## Integrin subunit alpha 7 (ITGA7), Equus caballus [F7BE10]

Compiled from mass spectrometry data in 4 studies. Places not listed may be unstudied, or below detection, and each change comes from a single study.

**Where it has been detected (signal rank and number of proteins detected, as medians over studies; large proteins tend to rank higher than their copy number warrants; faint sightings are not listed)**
- right ventricle [rank 440 of 4600 (1 study)]
- left atrium [rank 540 of 3100 (3 studies, 480 to 1300)]
- common digital extensor tendon [rank 690 of 3800 (1 study)]
- superficial digital flexor tendon [rank 850 of 4600 (1 study)]
- left ventricle [rank 860 of 3600 (2 studies, 430 to 1300)]
- right atrium [rank 900 of 3900 (2 studies, 450 to 1400)]
- deep digital flexor tendon [rank 1100 of 3900 (1 study)]